# LOC121107538, Large ribosomal subunit protein bL9m in Gallus gallus

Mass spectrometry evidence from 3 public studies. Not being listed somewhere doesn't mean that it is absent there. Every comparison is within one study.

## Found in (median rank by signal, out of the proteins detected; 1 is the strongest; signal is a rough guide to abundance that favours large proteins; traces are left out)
  liver [no. 1100 of 5300 (1 study)]
  DT40 cells [no. 1700 of 4100 (1 study)]
  brain [no. 2600 of 6300 (1 study)]